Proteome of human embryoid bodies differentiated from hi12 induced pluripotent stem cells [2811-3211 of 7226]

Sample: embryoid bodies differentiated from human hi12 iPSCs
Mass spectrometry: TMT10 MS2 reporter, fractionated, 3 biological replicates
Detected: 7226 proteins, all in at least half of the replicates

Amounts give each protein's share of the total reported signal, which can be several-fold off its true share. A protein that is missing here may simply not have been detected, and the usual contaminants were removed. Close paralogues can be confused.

gene,protein id,abundance (ppm)
PIN4,Q9Y237,96
RGPD8,O14715,96
TMEM87A,Q8NBN3,96
CDC40,O60508,96
MMTAG2,Q9BU76,96
SOX11,P35716,96
CCDC91,Q7Z6B0,96
TUBGCP3,Q96CW5,96
DCAF1,Q9Y4B6,96
MRPL38,Q96DV4,96
PIK3C3,Q8NEB9,96
TRAF2,Q12933,96
RPL9,P32969,96
GMPPA,Q96IJ6,96
ILF2,Q12905,96
CMPK1,P30085,95
LGMN,Q99538,95
SLC39A10,Q9ULF5,95
USE1,Q9NZ43,95
HPRT1,P00492,95
TRMT112,Q9UI30,95
PUM2,Q8TB72,95
HMGN1,P05114,95
DHRS4,Q9BTZ2,95
KANK2,Q63ZY3,95
CWC25,Q9NXE8,95
GNB1,P62873,95
MAPK3,P27361,95
LSM6,P62312,95
TST,Q16762,95
HAUS3,Q68CZ6,95
STXBP1,P61764,95
CAPNS1,P04632,95
MAPK1,P28482,94
KCMF1,Q9P0J7,94
ADAM17,P78536,94
COL18A1,P39060,94
CDC7,O00311,94
UQCRB,P14927,94
ZNF106,Q9H2Y7,94
SMAD3,P84022,94
COX5B,P10606,94
FCF1,Q9Y324,94
ACBD3,Q9H3P7,94
MYDGF,Q969H8,94
CSRP1,P21291,94
ABRACL,Q9P1F3,94
VPS36,Q86VN1,94
PGRMC2,O15173,94
MRPL21,Q7Z2W9,93
QTRT2,Q9H974,93
ANAPC1,Q9H1A4,93
FNDC3B,Q53EP0,93
SKA2,Q8WVK7,93
PDLIM4,P50479,93
MAZ,P56270,93
SIN3B,O75182,93
WDR77,Q9BQA1,93
MAP2K4,P45985,93
ATG7,O95352,93
PIP4K2C,Q8TBX8,93
DNAJB14,Q8TBM8,93
TMEM43,Q9BTV4,93
ISCU,Q9H1K1,93
PARG,Q86W56,93
SMAD2,Q15796,93
LARP4B,Q92615,93
CISD2,Q8N5K1,93
RBMS1,P29558,93
TTF2,Q9UNY4,93
EHBP1,Q8NDI1,93
PTPN1,P18031,93
HEXIM1,O94992,93
CFAP298,P57076,93
ZBED1,O96006,93
PTPA,Q15257,92
BRPF3,Q9ULD4,92
SEC61A1,P61619,92
RPS29,P62273,92
DCTN3,O75935,92
NDUFB6,O95139,92
ARHGEF18,Q6ZSZ5,92
CCDC12,Q8WUD4,92
TEAD1/TEAD4/TEAD3,P28347,92
FBXO30,Q8TB52,92
TDRKH,Q9Y2W6,92
PARVA,Q9NVD7,92
MYL4,P12829,92
AAMP,Q13685,92
RNF31,Q96EP0,92
EMD,P50402,92
SNX4,O95219,92
TRIM26,Q12899,92
HCCS,P53701,92
CDH2,P19022,92
MRPL17,Q9NRX2,92
TM9SF4,Q92544,92
MTF2,Q9Y483,92
LTV1,Q96GA3,92
PLK1,P53350,92
RAB21,Q9UL25,92
NDUFB10,O96000,92
PCYT1B,Q9Y5K3,92
SQLE,Q14534,91
NARF,Q9UHQ1,91
FDXR,P22570,91
ISY1,Q9ULR0,91
MRPL37,Q9BZE1,91
TUBB6,Q9BUF5,91
AATF,Q9NY61,91
MAT2B,Q9NZL9,91
FKBP1A,P62942,91
FST,P19883,91
AP1B1,Q10567,91
TOR1AIP2,Q8NFQ8,91
PRKAR2B,P31323,91
WASL,O00401,91
CDCA7L,Q96GN5,91
UTP11,Q9Y3A2,91
TXN,P10599,91
DR1,Q01658,91
ERCC2,P18074,91
ERLEC1,Q96DZ1,91
HSPA13,P48723,91
CERT1,Q9Y5P4,91
NCAPG2,Q86XI2,91
EPB41L3,Q9Y2J2,91
PTPRF,P10586,91
RDH11,Q8TC12,91
SRM,P19623,91
NEXN,Q0ZGT2,91
LOXL2,Q9Y4K0,91
ADGRL3,Q9HAR2,90
TNS3,Q68CZ2,90
NUDT11,Q96G61,90
MAGED4,Q96JG8,90
SCARB2,Q14108,90
SLC16A1,P53985,90
RIPK1,Q13546,90
GGCX,P38435,90
LSM2,Q9Y333,90
ZCCHC17,Q9NP64,90
NDUFV2,P19404,90
TAF1/TAF1L,P21675,90
TLE3,Q04726,90
RWDD1,Q9H446,90
ARHGAP21,Q5T5U3,90
CYP2S1,Q96SQ9,90
GET4,Q7L5D6,90
ACSL4,O60488,90
PDCD10,Q9BUL8,90
INPP5B,P32019,90
JAM3,Q9BX67,90
DMXL1,Q9Y485,90
PKN2,Q16513,90
CCDC90B,Q9GZT6,90
TARBP2,Q15633,90
FOCAD,Q5VW36,89
SVBP,Q8N300,89
HSDL2,Q6YN16,89
ADI1,Q9BV57,89
KIF20A,O95235,89
DUS2,Q9NX74,89
ESYT2,A0FGR8,89
LEO1,Q8WVC0,89
CCDC22,O60826,89
COPE,O14579,89
VPS29,Q9UBQ0,89
UBE2R2,Q712K3,89
ABRAXAS1,Q6UWZ7,89
TTC28,Q96AY4,89
FHOD1,Q9Y613,89
NOL8,Q76FK4,89
DNAJC17,Q9NVM6,89
SMARCD2,Q92925,88
RAB8B,Q92930,88
THNSL1,Q8IYQ7,88
SPG7,Q9UQ90,88
ARMCX4,Q5H9R4,88
GNPAT,O15228,88
NELFCD,Q8IXH7,88
CBL,P22681,88
SH3BGRL3,Q9H299,88
VPS11,B7Z879,88
DPH5,Q9H2P9,88
POLDIP2,Q9Y2S7,88
UBA3,Q8TBC4,88
BRCA1,P38398,88
XIAP,P98170,88
GOLGA1,Q92805,88
PPP4C,P60510,88
COX6B1,P14854,88
GNL3L,Q9NVN8,88
AKT1,P31749,88
FAF1,Q9UNN5,88
NCOR1,O75376,88
STK10,O94804,88
STAMBP,O95630,88
AARSD1,Q9BTE6,88
RAB5C,P51148,88
ACAD9,Q9H845,88
POLR2G,P62487,87
CDC23,Q9UJX2,87
PLOD2,O00469,87
ABHD11,Q8NFV4,87
HEATR3,Q7Z4Q2,87
CRYZ,Q08257,87
PRKD2,Q9BZL6,87
DAXX,Q9UER7,87
MRPS18A,Q9NVS2,87
SERPINE2,P07093,87
GRHPR,Q9UBQ7,87
SLC27A4,Q6P1M0,87
MAIP1,Q8WWC4,87
TDRD3,Q9H7E2,87
NT5C3A,Q9H0P0,87
SEPHS1,P49903,87
KDM2A,Q9Y2K7,87
EXOSC7,Q15024,87
VAMP8,Q9BV40,87
ATP2C1,P98194,87
LRWD1,Q9UFC0,86
GAA,P10253,86
GABPB1,Q06547,86
MAPKAPK3,Q16644,86
NUDT16L1,Q9BRJ7,86
TCF25,Q9BQ70,86
LRRFIP2,Q9Y608,86
EFHD2,Q96C19,86
PCLAF,Q15004,86
ZNF451,Q9Y4E5,86
DAPK1,P53355,86
NIFK,Q9BYG3,86
SHPK,Q9UHJ6,86
CEP55,Q53EZ4,86
ASPSCR1,Q9BZE9,86
RAB1B,Q9H0U4,86
MTPN,P58546,86
MAP3K7,O43318,86
CPPED1,Q9BRF8,86
HMGCL,P35914,86
ATP5F1D,P30049,86
PLBD2,Q8NHP8,86
EPHA7,Q15375,86
HEMK2,Q9Y5N5,86
MTAP,Q13126,86
GTF2H2C/GTF2H2,Q6P1K8,86
LSM8,O95777,85
GALM,Q96C23,85
BRD1,O95696,85
SVIL,O95425,85
AURKB,Q96GD4,85
CASKIN2,Q8WXE0,85
TBC1D9B,Q66K14,85
GNB4,Q9HAV0,85
LGALS3BP,Q08380,85
KCTD15,Q96SI1,85
MAPK7,Q13164,85
GNAI3,P08754,85
SEPTIN3,Q9UH03,85
MIX23,Q4VC31,85
PDHX,O00330,85
HOMER3,Q9NSC5,85
RDH14,Q9HBH5,85
KIF5A,Q12840,85
VRK2,Q86Y07,85
LRRN1,Q6UXK5,85
MRPL2,Q5T653,85
TM9SF2,Q99805,85
FGD4,Q96M96,85
CCNT1,O60563,85
UBE2Z,Q9H832,84
IMPA2,O14732,84
SSR4,P51571,84
PTN,P21246,84
CAMK2D,Q13557,84
STK38L,Q9Y2H1,84
BUD13,Q9BRD0,84
ABHD16A,O95870,84
ARMC8,Q8IUR7,84
PAPSS2,O95340,84
UBA5,Q9GZZ9,84
PLS1,Q14651,84
SBF1,O95248,84
CEP135,Q66GS9,84
RHOA,P61586,84
PPIF,P30405,84
RMI2,Q96E14,84
RPL37A,P61513,84
SLC44A2,Q8IWA5,84
ARHGEF11,O15085,84
IQGAP3,Q86VI3,84
MAP2K7,O14733,84
PSMD10,O75832,84
DNAJA3,Q96EY1,84
RALA,P11233,84
NQO2,P16083,84
UBE4A,Q14139,84
AASDHPPT,Q9NRN7,84
GPC4,O75487,84
MAN2B1,O00754,83
CTBP2,P56545,83
TRIP10,W4VSQ9,83
VAV2,P52735,83
GSTM2,P28161,83
KATNA1,O75449,83
NDUFA2,O43678,83
RNF181,Q9P0P0,83
MRPS34,P82930,83
PTGES2,Q9H7Z7,83
CCNA2,P20248,83
WDR74,Q6RFH5,83
KMT2B,Q9UMN6,83
RPTOR,Q8N122,83
FNBP4,Q8N3X1,83
PIP4K2A,P48426,83
CHP1,Q99653,83
PPP2R5E,Q16537,83
NF1,P21359,83
FAM120A,Q9NZB2,83
DIPK2A,Q8NDZ4,83
LRRC41,Q15345,83
PRIM1,P49642,83
MANBA,O00462,83
IRF2BPL,Q9H1B7,83
HEBP1,Q9NRV9,83
PPP1R12C,Q9BZL4,83
RAB35,Q15286,83
KYAT3,Q6YP21,83
CHMP7,Q8WUX9,83
SNX9,Q9Y5X1,83
TCF3,P15923,83
TP53RK,Q96S44,83
NIT1,Q86X76,83
GALK1,P51570,83
GSTK1,Q9Y2Q3,82
DOCK1,Q14185,82
DSN1,Q9H410,82
CD47,Q08722,82
IFT27,Q9BW83,82
RPP38,P78345,82
AGK,Q53H12,82
HMGCR,P04035,82
STMN2,Q93045,82
CLNS1A,P54105,82
SRCAP,Q6ZRS2,82
LSAMP,Q13449,82
RPP30,P78346,82
TNIK,Q9UKE5,82
COPS6,Q7L5N1,82
EIF2B5,Q13144,82
RAB5A,P20339,82
CTDP1,Q9Y5B0,82
SALL1,Q9NSC2,82
RAB3B,P20337,82
ZNF521,Q96K83,82
FN3K,Q9H479,82
KIF13A,Q9H1H9,82
GGA3,Q9NZ52,82
TBL2,Q9Y4P3,82
ISG20L2,Q9H9L3,82
DDRGK1,Q96HY6,82
TMX2,Q9Y320,82
BABAM1,Q9NWV8,82
ERGIC3,Q9Y282,81
GLB1,P16278,81
COQ8B,Q96D53,81
RELA,Q04206,81
MRPS23,Q9Y3D9,81
LIN7C,Q9NUP9,81
POLRMT,O00411,81
STK3,Q13188,81
SPTLC2,O15270,81
TIPIN,Q9BVW5,81
CCDC9,Q9Y3X0,81
SNF8,Q96H20,81
SAP130,Q9H0E3,81
RBBP7,Q16576,81
GYS1,P13807,81
PDE4DIP,Q5VU43,81
PSMA5,P28066,81
FBXL19,Q6PCT2,81
PRCC,Q92733,81
MRPL53,Q96EL3,81
ZNF644,Q9H582,81
PIBF1,Q8WXW3,81
NRBP1,Q9UHY1,81
RAB5B,P61020,81
RPS6KA1,Q15418,81
EFL1,Q7Z2Z2,81
PAIP2,Q9BPZ3,81
WDR36,Q8NI36,81
PAPOLG,Q9BWT3,81
WASH2P/WASH3P/WASH6P/…,Q6VEQ5,81
CARHSP1,Q9Y2V2,81
POLR3C,Q9BUI4,81
SLC12A4,Q9UP95,81
NGDN,Q8NEJ9,81
RASA3,Q14644,81
MIA2,Q96PC5,81
TRAPPC3,O43617,81